# SPAC1565.05 – Uncharacterized protein C1565.05, Schizosaccharomyces pombe

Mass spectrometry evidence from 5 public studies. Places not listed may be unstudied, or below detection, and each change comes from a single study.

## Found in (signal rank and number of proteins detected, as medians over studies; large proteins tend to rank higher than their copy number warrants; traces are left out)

  cultured cells — rank 930 of 2400 (3 studies, 780 to 1500)

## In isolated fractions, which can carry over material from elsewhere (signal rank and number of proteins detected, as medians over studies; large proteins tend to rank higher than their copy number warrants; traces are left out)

  cultured cells, culture medium — rank 710 of 2800 (1 study)

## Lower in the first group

  phosphate-free medium for 4 h vs before starvation, in Schizosaccharomyces pombe whole-cell lysates: 1.4x
  phosphate-free medium for 8 h vs before starvation, in Schizosaccharomyces pombe whole-cell lysates: 1.7x
  phosphate-free medium for 12 h vs before starvation, in Schizosaccharomyces pombe whole-cell lysates: 1.9x
  phosphate-free medium for 24 h vs before starvation, in Schizosaccharomyces pombe whole-cell lysates: 2x